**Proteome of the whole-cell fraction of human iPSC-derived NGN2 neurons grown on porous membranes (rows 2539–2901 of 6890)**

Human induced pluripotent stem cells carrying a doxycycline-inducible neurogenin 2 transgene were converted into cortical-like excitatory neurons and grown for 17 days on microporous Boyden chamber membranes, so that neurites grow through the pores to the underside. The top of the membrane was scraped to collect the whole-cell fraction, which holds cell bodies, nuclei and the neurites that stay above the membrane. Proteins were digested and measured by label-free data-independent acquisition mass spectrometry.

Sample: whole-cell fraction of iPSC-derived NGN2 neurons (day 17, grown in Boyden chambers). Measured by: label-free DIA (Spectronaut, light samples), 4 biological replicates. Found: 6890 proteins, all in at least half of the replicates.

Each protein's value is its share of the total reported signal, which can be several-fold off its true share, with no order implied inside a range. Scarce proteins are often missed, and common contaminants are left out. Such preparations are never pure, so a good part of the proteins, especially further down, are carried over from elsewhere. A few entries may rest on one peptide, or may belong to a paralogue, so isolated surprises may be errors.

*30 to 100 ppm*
  AAAS, Aladin [Q9NRG9]
  AAGAB, Alpha- and gamma-adaptin-binding protein p34 [Q6PD74]
  ABCF3, ATP-binding cassette sub-family F member 3 [Q9NUQ8]
  ABHD11, sn-1-specific diacylglycerol lipase ABHD11 [Q8NFV4]
  ABI1, Abl interactor 1 [Q8IZP0]
  ACO1, Cytoplasmic aconitate hydratase [P21399]
  ACOT13, Acyl-coenzyme A thioesterase 13 [Q9NPJ3]
  ACSF3, Malonate--CoA ligase ACSF3, mitochondrial [Q4G176]
  ACTR10, Actin-related protein 10 [Q9NZ32]
  ADAM10, Disintegrin and metalloproteinase domain-containing protein 10 [O14672]
  ADGRL2, Adhesion G protein-coupled receptor L2 [O95490]
  AGAP1, Arf-GAP with GTPase, ANK repeat and PH domain-containing protein 1 [Q9UPQ3]
  AGO2, Protein argonaute-2 [Q9UKV8]
  AGRN, Agrin [O00468]
  AHDC1, Transcription factor Gibbin [Q5TGY3]
  ALDH1L2, Mitochondrial 10-formyltetrahydrofolate dehydrogenase [Q3SY69]
  ALDOC, Fructose-bisphosphate aldolase C [P09972]
  ALKBH5, RNA demethylase ALKBH5 [Q6P6C2]
  AMER2, APC membrane recruitment protein 2 [Q8N7J2]
  AMT, Aminomethyltransferase, mitochondrial [P48728]
  ANAPC7, Anaphase-promoting complex subunit 7 [Q9UJX3]
  ANKRD13D, Ankyrin repeat domain-containing protein 13D [Q6ZTN6]
  API5, Apoptosis inhibitor 5 [Q9BZZ5]
  APLP1, Amyloid beta precursor like protein 1 [P51693]
  AQR, RNA helicase aquarius [O60306]
  ARFGEF1, Brefeldin A-inhibited guanine nucleotide-exchange protein 1 [Q9Y6D6]
  ARFIP2, Arfaptin-2 [P53365]
  ARHGEF2, Rho guanine nucleotide exchange factor 2 [Q92974]
  ARID1B, AT-rich interactive domain-containing protein 1B [Q8NFD5]
  ARID3B, AT-rich interactive domain-containing protein 3B [Q8IVW6]
  ARL1, ADP-ribosylation factor-like protein 1 [P40616]
  ARRB2, Beta-arrestin-2 [P32121]
  ASAP1, Arf-GAP with SH3 domain, ANK repeat and PH domain-containing protein 1 [Q9ULH1]
  ASCC3, Activating signal cointegrator 1 complex subunit 3 [Q8N3C0]
  ASRGL1, Isoaspartyl peptidase/L-asparaginase [Q7L266]
  ATE1, Arginyl-tRNA--protein transferase 1 [O95260]
  ATG2B, Autophagy-related protein 2 homolog B [Q96BY7]
  ATG7, Ubiquitin-like modifier-activating enzyme ATG7 [O95352]
  ATP6V1G2, V-type proton ATPase subunit G 2 [O95670]
  ATXN2, Ataxin-2 [Q99700]
  BAIAP2, BAR/IMD domain-containing adapter protein 2 [Q9UQB8]
  BLOC1S1, Biogenesis of lysosome-related organelles complex 1 subunit 1 [P78537]
  CAB39, Calcium-binding protein 39 [Q9Y376]
  CACNB3, Voltage-dependent L-type calcium channel subunit beta-3 [P54284]
  CADM4, Cell adhesion molecule 4 [Q8NFZ8]
  CAMK2D, Calcium/calmodulin-dependent protein kinase type II subunit delta [Q13557]
  CAMKV, CaM kinase-like vesicle-associated protein [Q8NCB2]
  CAMSAP2, Calmodulin-regulated spectrin-associated protein 2 [Q08AD1]
  CAMSAP3, Calmodulin-regulated spectrin-associated protein 3 [Q9P1Y5]
  CAPN7, Calpain-7 [Q9Y6W3]
  CARMIL1, F-actin-uncapping protein LRRC16A [Q5VZK9]
  CCDC50, Coiled-coil domain-containing protein 50 [Q8IVM0]
  CCNK, Cyclin-K [O75909]
  CDC16, Cell division cycle protein 16 homolog [Q13042]
  CDC42EP4, Cdc42 effector protein 4 [Q9H3Q1]
  CDC73, Parafibromin [Q6P1J9]
  CELSR2, Cadherin EGF LAG seven-pass G-type receptor 2 [Q9HCU4]
  CFDP1, Craniofacial development protein 1 [Q9UEE9]
  CHAMP1, Chromosome alignment-maintaining phosphoprotein 1 [Q96JM3]
  CHCHD3, MICOS complex subunit MIC19 [Q9NX63]
  CHMP3, Charged multivesicular body protein 3 [Q9Y3E7]
  CHMP7, Charged multivesicular body protein 7 [Q8WUX9]
  CIAO1, Probable cytosolic iron-sulfur protein assembly protein CIAO1 [O76071]
  CLN3, Battenin [Q13286]
  CLPP, ATP-dependent Clp protease proteolytic subunit, mitochondrial [Q16740]
  CNOT7, CCR4-NOT transcription complex subunit 7 [Q9UIV1]
  COQ5, 2-methoxy-6-polyprenyl-1,4-benzoquinol methylase, mitochondrial [Q5HYK3]
  CORO2A, Coronin-2A [Q92828]
  COX5A, Cytochrome c oxidase subunit 5A, mitochondrial [P20674]
  COX7C, Cytochrome c oxidase subunit 7C, mitochondrial [P15954]
  CPSF7, Cleavage and polyadenylation specificity factor subunit 7 [Q8N684]
  CRK, Adapter molecule crk [P46108]
  CRYZL1, Quinone oxidoreductase-like protein 1 [O95825]
  CSTF1, Cleavage stimulation factor subunit 1 [Q05048]
  CTH, Cystathionine gamma-lyase [P32929]
  CWF19L2, CWF19-like protein 2 [Q2TBE0]
  DACH1, Dachshund homolog 1 [Q9UI36]
  DAGLB, Diacylglycerol lipase-beta [Q8NCG7]
  DCP1A, mRNA-decapping enzyme 1A [Q9NPI6]
  DCTN5, Dynactin subunit 5 [Q9BTE1]
  DDX18, ATP-dependent RNA helicase DDX18 [Q9NVP1]
  DDX27, Probable ATP-dependent RNA helicase DDX27 [Q96GQ7]
  DDX46, Probable ATP-dependent RNA helicase DDX46 [Q7L014]
  DDX47, Probable ATP-dependent RNA helicase DDX47 [Q9H0S4]
  DDX56, Probable ATP-dependent RNA helicase DDX56 [Q9NY93]
  DHRS4, Dehydrogenase/reductase SDR family member 4 [Q9BTZ2]
  DHX57, Putative ATP-dependent RNA helicase DHX57 [Q6P158]
  DIAPH1, Protein diaphanous homolog 1 [O60610]
  DIP2B, Disco-interacting protein 2 homolog B [Q9P265]
  DIS3, Exosome complex exonuclease RRP44 [Q9Y2L1]
  DLGAP4, Disks large-associated protein 4 [Q9Y2H0]
  DLL3, Delta-like protein 3 [Q9NYJ7]
  DMTN, Dematin [Q08495]
  DNAJB6, DnaJ homolog subfamily B member 6 [O75190]
  DNAJC2, DnaJ homolog subfamily C member 2 [Q99543]
  DRG2, Developmentally-regulated GTP-binding protein 2 [P55039]
  DTX3, Probable E3 ubiquitin-protein ligase DTX3 [Q8N9I9]
  DUSP12, Dual specificity protein phosphatase 12 [Q9UNI6]
  DYNLL2, Dynein light chain 2, cytoplasmic [Q96FJ2]
  ECI2, Enoyl-CoA delta isomerase 2 [O75521]
  EEA1, Early endosome antigen 1 [Q15075]
  EIF1AY, Eukaryotic translation initiation factor 1A, Y-chromosomal [O14602]
  EIF2B2, Translation initiation factor eIF2B subunit beta [P49770]
  ELAPOR2, Endosome/lysosome-associated apoptosis and autophagy regulator family member 2 [A8MWY0]
  ELMO2, Engulfment and cell motility protein 2 [Q96JJ3]
  ELP2, Elongator complex protein 2 [Q6IA86]
  EPAS1, Endothelial PAS domain-containing protein 1 [Q99814]
  EPHA4, Ephrin type-A receptor 4 [P54764]
  ERLEC1, Endoplasmic reticulum lectin 1 [Q96DZ1]
  ERMP1, Endoplasmic reticulum metallopeptidase 1 [Q7Z2K6]
  ETHE1, Persulfide dioxygenase ETHE1, mitochondrial [O95571]
  EXOC1, Exocyst complex component 1 [Q9NV70]
  F11R, Junctional adhesion molecule A [Q9Y624]
  FADS1, Acyl-CoA (8-3)-desaturase [O60427]
  FAM210B, Protein FAM210B, mitochondrial [Q96KR6]
  FAM50A, Protein FAM50A [Q14320]
  FAM98A, Protein FAM98A [Q8NCA5]
  FASTKD2, FAST kinase domain-containing protein 2, mitochondrial [Q9NYY8]
  FBXO41, F-box only protein 41 [Q8TF61]
  FGR, Tyrosine-protein kinase Fgr [P09769]
  FMNL2, Formin-like protein 2 [Q96PY5]
  FNBP1L, Formin-binding protein 1-like [Q5T0N5]
  FOXRED1, FAD-dependent oxidoreductase domain-containing protein 1 [Q96CU9]
  FSD1L, FSD1-like protein [Q9BXM9]
  GALNT2, Polypeptide N-acetylgalactosaminyltransferase 2 [Q10471]
  GFM2, Ribosome-releasing factor 2, mitochondrial [Q969S9]
  GHITM, Growth hormone-inducible transmembrane protein [Q9H3K2]
  GLTP, Glycolipid transfer protein [Q9NZD2]
  GNG12, Guanine nucleotide-binding protein G(I)/G(S)/G(O) subunit gamma-12 [Q9UBI6]
  GOPC, Golgi-associated PDZ and coiled-coil motif-containing protein [Q9HD26]
  GPALPP1, GPALPP motifs-containing protein 1 [Q8IXQ4]
  GPC4, Glypican-4 [O75487]
  GPRIN1, G protein-regulated inducer of neurite outgrowth 1 [Q7Z2K8]
  GRWD1, Glutamate-rich WD repeat-containing protein 1 [Q9BQ67]
  GSK3B, Glycogen synthase kinase-3 beta [P49841]
  GSTM2, Glutathione S-transferase Mu 2 [P28161]
  H1-3, Histone H1.3 [P16402]
  HACD2, Very-long-chain (3R)-3-hydroxyacyl-CoA dehydratase 2 [Q6Y1H2]
  HCCS, Holocytochrome c-type synthase [P53701]
  HDAC6, Protein deacetylase HDAC6 [Q9UBN7]
  HECTD3, E3 ubiquitin-protein ligase HECTD3 [Q5T447]
  HEXD, Hexosaminidase D [Q8WVB3]
  HEXIM1, Protein HEXIM1 [O94992]
  HIBADH, 3-hydroxyisobutyrate dehydrogenase, mitochondrial [P31937]
  HNRNPH2, Heterogeneous nuclear ribonucleoprotein H2 [P55795]
  HSPA13, Heat shock 70 kDa protein 13 [P48723]
  HTATSF1, 17S U2 SnRNP complex component HTATSF1 [O43719]
  HTT, Huntingtin [P42858]
  IDH3B, Isocitrate dehydrogenase [NAD] subunit beta, mitochondrial [O43837]
  IMPDH1, Inosine-5'-monophosphate dehydrogenase 1 [P20839]
  INTS14, Integrator complex subunit 14 [Q96SY0]
  IPO8, Importin-8 [O15397]
  IQGAP1, Ras GTPase-activating-like protein IQGAP1 [P46940]
  IRF3, Interferon regulatory factor 3 [Q14653]
  ITGA3, Integrin alpha-3 [P26006]
  KGD4, Alpha-ketoglutarate dehydrogenase component 4 [P82909]
  LACTB, Serine beta-lactamase-like protein LACTB, mitochondrial [P83111]
  LAMTOR1, Ragulator complex protein LAMTOR1 [Q6IAA8]
  LAMTOR2, Ragulator complex protein LAMTOR2 [Q9Y2Q5]
  LCLAT1, Lysocardiolipin acyltransferase 1 [Q6UWP7]
  LIPA, Lysosomal acid lipase/cholesteryl ester hydrolase [P38571]
  LPCAT4, Lysophospholipid acyltransferase LPCAT4 [Q643R3]
  LPGAT1, Acyl-CoA:lysophosphatidylglycerol acyltransferase 1 [Q92604]
  LRRC57, Leucine-rich repeat-containing protein 57 [Q8N9N7]
  LRWD1, Leucine-rich repeat and WD repeat-containing protein 1 [Q9UFC0]
  LSM12, Protein LSM12 [Q3MHD2]
  LSM14A, Protein LSM14 homolog A [Q8ND56]
  LSM14B, Protein LSM14 homolog B [Q9BX40]
  LTN1, E3 ubiquitin-protein ligase listerin [O94822]
  LZTS3, Leucine zipper putative tumor suppressor 3 [O60299]
  MAD2L1, Mitotic spindle assembly checkpoint protein MAD2A [Q13257]
  MAGEB2, Melanoma-associated antigen B2 [O15479]
  MAP2K1, Dual specificity mitogen-activated protein kinase kinase 1 [Q02750]
  MAT2B, Methionine adenosyltransferase 2 subunit beta [Q9NZL9]
  MCAT, Malonyl-CoA-acyl carrier protein transacylase, mitochondrial [Q8IVS2]
  MCCC1, Methylcrotonoyl-CoA carboxylase subunit alpha, mitochondrial [Q96RQ3]
  MCM3, DNA replication licensing factor MCM3 [P25205]
  MED14, Mediator of RNA polymerase II transcription subunit 14 [O60244]
  MEMO1, Protein MEMO1 [Q9Y316]
  MESD, LRP chaperone MESD [Q14696]
  METTL13, eEF1A lysine and N-terminal methyltransferase [Q8N6R0]
  METTL16, RNA N(6)-adenosine-methyltransferase METTL16 [Q86W50]
  MFGE8, Lactadherin [Q08431]
  MFN1, Mitofusin-1 [Q8IWA4]
  MGAT2, Alpha-1,6-mannosyl-glycoprotein 2-beta-N-acetylglucosaminyltransferase [Q10469]
  MKI67, Proliferation marker protein Ki-67 [P46013]
  MKRN2, E3 ubiquitin-protein ligase makorin-2 [Q9H000]
  MPI, Mannose-6-phosphate isomerase [P34949]
  MRPL4, Large ribosomal subunit protein uL4m [Q9BYD3]
  MRPL49, Large ribosomal subunit protein mL49 [Q13405]
  MRPS18A, Large ribosomal subunit protein mL66 [Q9NVS2]
  MSH3, DNA mismatch repair protein Msh3 [P20585]
  MT-CYB, Cytochrome b [P00156]
  MT-ND5, NADH-ubiquinone oxidoreductase chain 5 [P03915]
  MT-ND6, NADH-ubiquinone oxidoreductase chain 6 [P03923]
  MTIF2, Translation initiation factor IF-2, mitochondrial [P46199]
  NCAM2, Neural cell adhesion molecule 2 [O15394]
  NCBP2, Nuclear cap-binding protein subunit 2 [P52298]
  NCS1, Neuronal calcium sensor 1 [P62166]
  NDOR1, NADPH-dependent diflavin oxidoreductase 1 [Q9UHB4]
  NDUFA1, NADH dehydrogenase [ubiquinone] 1 alpha subcomplex subunit 1 [O15239]
  NDUFS6, NADH dehydrogenase [ubiquinone] iron-sulfur protein 6, mitochondrial [O75380]
  NELFA, Negative elongation factor A [Q9H3P2]
  NELFE, Negative elongation factor E [P18615]
  NEU1, Sialidase-1 [Q99519]
  NHLRC3, NHL repeat-containing protein 3 [Q5JS37]
  NKRF, NF-kappa-B-repressing factor [O15226]
  NOP9, Nucleolar protein 9 [Q86U38]
  NOVA2, RNA-binding protein Nova-2 [Q9UNW9]
  NPM3, Nucleoplasmin-3 [O75607]
  NRXN2, Neurexin-2 [Q9P2S2]
  NUDCD1, NudC domain-containing protein 1 [Q96RS6]
  NUDCD3, NudC domain-containing protein 3 [Q8IVD9]
  NUDT16, U8 snoRNA-decapping enzyme [Q96DE0]
  NUP153, Nuclear pore complex protein Nup153 [P49790]
  NUP214, Nuclear pore complex protein Nup214 [P35658]
  NUP88, Nuclear pore complex protein Nup88 [Q99567]
  NUP98, Nuclear pore complex protein Nup98-Nup96 [P52948]
  OPA3, Optic atrophy 3 protein [Q9H6K4]
  OSBP, Oxysterol-binding protein 1 [P22059]
  OSBPL5, Oxysterol-binding protein-related protein 5 [Q9H0X9]
  OSGEPL1, tRNA N6-adenosine threonylcarbamoyltransferase, mitochondrial [Q9H4B0]
  PCYOX1L, Prenylcysteine oxidase 1-like [Q8NBM8]
  PDCD2L, Programmed cell death protein 2-like [Q9BRP1]
  PDCD5, Programmed cell death protein 5 [O14737]
  PDCL3, Phosducin-like protein 3 [Q9H2J4]
  PDF, Peptide deformylase, mitochondrial [Q9HBH1]
  PGM2, Phosphopentomutase [Q96G03]
  PHC2, Polyhomeotic-like protein 2 [Q8IXK0]
  PHETA1, Sesquipedalian-1 [Q8N4B1]
  PHPT1, 14 kDa phosphohistidine phosphatase [Q9NRX4]
  PICALM, Phosphatidylinositol-binding clathrin assembly protein [Q13492]
  PIGK, GPI-anchor transamidase [Q92643]
  PIP4K2A, Phosphatidylinositol 5-phosphate 4-kinase type-2 alpha [P48426]
  PITPNC1, Cytoplasmic phosphatidylinositol transfer protein 1 [Q9UKF7]
  PITPNM2, Membrane-associated phosphatidylinositol transfer protein 2 [Q9BZ72]
  PLCB3, 1-phosphatidylinositol 4,5-bisphosphate phosphodiesterase beta-3 [Q01970]
  PLEKHA5, Pleckstrin homology domain-containing family A member 5 [Q9HAU0]
  PLPPR3, Phospholipid phosphatase-related protein type 3 [Q6T4P5]
  PLS3, Plastin-3 [P13797]
  PLXNB2, Plexin-B2 [O15031]
  PNPLA8, Calcium-independent phospholipase A2-gamma [Q9NP80]
  PNPO, Pyridoxine-5'-phosphate oxidase [Q9NVS9]
  POLR1C, DNA-directed RNA polymerases I and III subunit RPAC1 [O15160]
  POLR2H, DNA-directed RNA polymerases I, II, and III subunit RPABC3 [P52434]
  POMGNT2, Protein O-linked-mannose beta-1,4-N-acetylglucosaminyltransferase 2 [Q8NAT1]
  PON2, Serum paraoxonase/arylesterase 2 [Q15165]
  PPA2, Inorganic pyrophosphatase 2, mitochondrial [Q9H2U2]
  PPP2R5C, Serine/threonine-protein phosphatase 2A 56 kDa regulatory subunit gamma isoform [Q13362]
  PPP4C, Serine/threonine-protein phosphatase 4 catalytic subunit [P60510]
  PPP4R1, Serine/threonine-protein phosphatase 4 regulatory subunit 1 [Q8TF05]
  PPP6R1, Serine/threonine-protein phosphatase 6 regulatory subunit 1 [Q9UPN7]
  PRKAR1A, cAMP-dependent protein kinase type I-alpha regulatory subunit [P10644]
  PRRT2, Proline-rich transmembrane protein 2 [Q7Z6L0]
  PSMD8, 26S proteasome non-ATPase regulatory subunit 8 [P48556]
  PSMG1, Proteasome assembly chaperone 1 [O95456]
  PTDSS1, Phosphatidylserine synthase 1 [P48651]
  PTP4A1, Protein tyrosine phosphatase type IVA 1 [Q93096]
  PUM2, Pumilio homolog 2 [Q8TB72]
  PUS1, Pseudouridylate synthase 1 homolog [Q9Y606]
  RAB33A, Ras-related protein Rab-33A [Q14088]
  RAB4A, Ras-related protein Rab-4A [P20338]
  RAB4B, Ras-related protein Rab-4B [P61018]
  RABGEF1, Rab5 GDP/GTP exchange factor [Q9UJ41]
  RAP2A, Ras-related protein Rap-2a [P10114]
  RAVER1, Ribonucleoprotein PTB-binding 1 [Q8IY67]
  RBBP5, Retinoblastoma-binding protein 5 [Q15291]
  RECQL5, ATP-dependent DNA helicase Q5 [O94762]
  RELCH, RAB11-binding protein RELCH [Q9P260]
  RGS10, Regulator of G-protein signaling 10 [O43665]
  RMND1, Required for meiotic nuclear division protein 1 homolog [Q9NWS8]
  RPAP2, Putative RNA polymerase II subunit B1 CTD phosphatase RPAP2 [Q8IXW5]
  RPL37A, Large ribosomal subunit protein eL43 [P61513]
  RPL7L1, Ribosomal protein uL30-like [Q6DKI1]
  RPP38, Ribonuclease P protein subunit p38 [P78345]
  RRAS2, Ras-related protein R-Ras2 [P62070]
  RSF1, Remodeling and spacing factor 1 [Q96T23]
  RTL8C, Retrotransposon Gag-like protein 8C [A6ZKI3]
  RTN4IP1, NAD(P)H oxidoreductase RTN4IP1, mitochondrial [Q8WWV3]
  RTN4RL2, Reticulon-4 receptor-like 2 [Q86UN3]
  SART1, U4/U6.U5 tri-snRNP-associated protein 1 [O43290]
  SCAMP3, Secretory carrier-associated membrane protein 3 [O14828]
  SCAMP4, Secretory carrier-associated membrane protein 4 [Q969E2]
  SCN4A, Sodium channel protein type 4 subunit alpha [P35499]
  SCRN3, Secernin-3 [Q0VDG4]
  SDR39U1, Epimerase family protein SDR39U1 [Q9NRG7]
  SEC23B, Protein transport protein Sec23B [Q15437]
  SEC24D, Protein transport protein Sec24D [O94855]
  SEH1L, Nucleoporin SEH1 [Q96EE3]
  SELENOF, Selenoprotein F [O60613]
  SEMA4D, Semaphorin-4D [Q92854]
  SGIP1, SH3-containing GRB2-like protein 3-interacting protein 1 [Q9BQI5]
  SH3BP4, SH3 domain-binding protein 4 [Q9P0V3]
  SIN3A, Paired amphipathic helix protein Sin3a [Q96ST3]
  SKIC8, Superkiller complex protein 8 [Q9GZS3]
  SLC12A9, Solute carrier family 12 member 9 [Q9BXP2]
  SLC25A15, Mitochondrial ornithine transporter 1 [Q9Y619]
  SLC7A6, Y+L amino acid transporter 2 [Q92536]
  SLITRK5, SLIT and NTRK-like protein 5 [O94991]
  SMC4, Structural maintenance of chromosomes protein 4 [Q9NTJ3]
  SMDT1, Essential MCU regulator, mitochondrial [Q9H4I9]
  SMPD4, Sphingomyelin phosphodiesterase 4 [Q9NXE4]
  SORBS1, Sorbin and SH3 domain-containing protein 1 [Q9BX66]
  SPAST, Spastin [Q9UBP0]
  SPEM2, Uncharacterized protein SPEM2 [Q0P670]
  SPNS1, Protein spinster homolog 1 [Q9H2V7]
  SRCIN1, SRC kinase signaling inhibitor 1 [Q9C0H9]
  SREK1, Splicing regulatory glutamine/lysine-rich protein 1 [Q8WXA9]
  STX1A, Syntaxin-1A [Q16623]
  STX8, Syntaxin-8 [Q9UNK0]
  SUGP1, SURP and G-patch domain-containing protein 1 [Q8IWZ8]
  SUN1, SUN domain-containing protein 1 [O94901]
  SUPT6H, Transcription elongation factor SPT6 [Q7KZ85]
  SYNE2, Nesprin-2 [Q8WXH0]
  SYPL1, Synaptophysin-like protein 1 [Q16563]
  TACC2, Transforming acidic coiled-coil-containing protein 2 [O95359]
  TAOK1, Serine/threonine-protein kinase TAO1 [Q7L7X3]
  TASOR, Protein TASOR [Q9UK61]
  TCEA1, Transcription elongation factor A protein 1 [P23193]
  TCEAL4, Transcription elongation factor A protein-like 4 [Q96EI5]
  THOC6, THO complex subunit 6 [Q86W42]
  THUMPD3, tRNA (guanine(6)-N(2))-methyltransferase THUMP3 [Q9BV44]
  TMED1, Transmembrane emp24 domain-containing protein 1 [Q13445]
  TMEFF1, Tomoregulin-1 [Q8IYR6]
  TMEM70, Transmembrane protein 70, mitochondrial [Q9BUB7]
  TMLHE, Trimethyllysine dioxygenase, mitochondrial [Q9NVH6]
  TMX2, Thioredoxin-related transmembrane protein 2 [Q9Y320]
  TOM1, Target of Myb1 membrane trafficking protein [O60784]
  TOM1L2, TOM1-like protein 2 [Q6ZVM7]
  TOMM34, Mitochondrial import receptor subunit TOM34 [Q15785]
  TRAPPC3, Trafficking protein particle complex subunit 3 [O43617]
  TRIP12, E3 ubiquitin-protein ligase TRIP12 [Q14669]
  TRRAP, Transformation/transcription domain-associated protein [Q9Y4A5]
  TSPYL4, Testis-specific Y-encoded-like protein 4 [Q9UJ04]
  TTC5, Tetratricopeptide repeat protein 5 [Q8N0Z6]
  TUBGCP2, Gamma-tubulin complex component 2 [Q9BSJ2]
  UBE2A, Ubiquitin-conjugating enzyme E2 A [P49459]
  UBR1, E3 ubiquitin-protein ligase UBR1 [Q8IWV7]
  UQCC1, Ubiquinol-cytochrome c reductase complex assembly factor 1 [Q9NVA1]
  USP15, Ubiquitin carboxyl-terminal hydrolase 15 [Q9Y4E8]
  USP25, Ubiquitin carboxyl-terminal hydrolase 25 [Q9UHP3]
  UTP15, U3 small nucleolar RNA-associated protein 15 homolog [Q8TED0]
  UTP6, U3 small nucleolar RNA-associated protein 6 homolog [Q9NYH9]
  VASP, Vasodilator-stimulated phosphoprotein [P50552]
  VCAN, Versican core protein [P13611]
  VEZT, Vezatin [Q9HBM0]
  VPS35L, VPS35 endosomal protein-sorting factor-like [Q7Z3J2]
  VPS41, Vacuolar protein sorting-associated protein 41 homolog [P49754]
  VPS53, Vacuolar protein sorting-associated protein 53 homolog [Q5VIR6]
  VTI1B, Vesicle transport through interaction with t-SNAREs homolog 1B [Q9UEU0]
  WASF1, Actin-binding protein WASF1 [Q92558]
  WASHC2A, WASH complex subunit 2A [Q641Q2]
  WDR74, WD repeat-containing protein 74 [Q6RFH5]
  WIPI2, WD repeat domain phosphoinositide-interacting protein 2 [Q9Y4P8]
  XKR7, XK-related protein 7 [Q5GH72]
  XXYLT1, Xyloside xylosyltransferase 1 [Q8NBI6]
  YBX3, Y-box-binding protein 3 [P16989]
  YME1L1, ATP-dependent zinc metalloprotease YME1L1 [Q96TA2]
  ZCCHC3, Zinc finger CCHC domain-containing protein 3 [Q9NUD5]
  ZMYM2, Zinc finger MYM-type protein 2 [Q9UBW7]
  ZNF326, DBIRD complex subunit ZNF326 [Q5BKZ1]
  ZNF346, Zinc finger protein 346 [Q9UL40]
  ZNF512, Zinc finger protein 512 [Q96ME7]